**Adenylate kinase 4, mitochondrial (AK4), Sus scrofa**

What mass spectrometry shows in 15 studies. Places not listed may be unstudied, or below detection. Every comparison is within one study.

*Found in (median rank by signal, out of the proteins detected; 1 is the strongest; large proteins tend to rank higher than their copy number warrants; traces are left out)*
- oocytes	no. 110 of 1700 (1 study)
- pancreatic ductal organoids	no. 670 of 8300 (1 study)
- glomerulus	no. 300 of 1400 (1 study)
- cerebral cortex	no. 580 of 4600 (1 study)
- liver	no. 620 of 3700 (2 studies, 250 to 1000)
- IPEC-J2 cells (Sus scrofa with Salmonella enterica)	no. 510 of 2100 (1 study)
- caudate nucleus	no. 810 of 5100 (1 study)
- IPEC-J2 cells	no. 530 of 2000 (1 study)
- kidney	no. 780 of 3300 (1 study)
- breast	no. 710 of 2200 (1 study)
- anterior pituitary cells	no. 1300 of 6400 (1 study)
- granulosa cells	no. 1300 of 3100 (1 study)
- artery	no. 1400 of 2100 (1 study)
- skeletal muscle	no. 2000 of 3000 (1 study)
- lung	no. 3000 of 4600 (1 study)
- lung	no. 3700 of 6100 (1 study)

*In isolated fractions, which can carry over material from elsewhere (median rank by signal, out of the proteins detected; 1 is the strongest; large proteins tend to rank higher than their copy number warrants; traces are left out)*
- kidney, cytosol	no. 280 of 1600 (1 study)

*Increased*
- cytosolic fraction of kidney from weaned piglets | antioxidant supplementation vs none, both on mycotoxin-contaminated diet | 2.4× (n=4)